Rattus norvegicus Smurf1, E3 ubiquitin-protein ligase [A0A0G2K612]

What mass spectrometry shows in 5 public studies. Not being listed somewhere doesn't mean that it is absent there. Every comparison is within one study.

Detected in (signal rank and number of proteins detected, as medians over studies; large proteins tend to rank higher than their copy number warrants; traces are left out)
  right atrium [no. 450 of 5700 (1 study)]
  left ventricle [no. 480 of 5400 (1 study)]
  primitive heart tube [no. 760 of 7100 (1 study)]
  right ventricle [no. 670 of 5300 (1 study)]
  heart primordium [no. 970 of 7200 (1 study)]
  left atrium [no. 870 of 5600 (1 study)]
  PC12 cells [no. 1300 of 3600 (1 study)]
  INS-1E cells [no. 3200 of 10000 (1 study)]

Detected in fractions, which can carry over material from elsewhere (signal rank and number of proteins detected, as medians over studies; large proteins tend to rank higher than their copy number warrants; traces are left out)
  INS-1E cells, cytoplasm [no. 1300 of 6800 (1 study)]

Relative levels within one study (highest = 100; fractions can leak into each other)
  tumor cell spheroids 100, microvascular fragment spheroids 53, angiotumoroids 39
  fractions of INS-1E cells: cytoplasm 100, whole 22, nucleus 8, membranes 8

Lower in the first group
  angiotumoroids of primary rat breast tumor cells co-cultured with adipose-derived microvascular fragments in low-attachment culture vs spheroids of primary rat breast tumor cells grown in low-attachment culture | angiotumoroid (tumor cells plus microvascular fragments) vs tumor cell spheroid | 2.6-fold (n=4)

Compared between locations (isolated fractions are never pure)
  Rattus norvegicus INS-1E cells | cytoplasm vs total lysate | 2.8-fold higher (n=3)
  Rattus norvegicus INS-1E cells | membrane fraction vs total lysate | 3.5-fold lower (n=3)
  Rattus norvegicus INS-1E cells | nucleus vs total lysate | 2.7-fold lower (n=3)
  heart tissue of rats | left atrium vs left ventricle | 3.7-fold lower (n=3)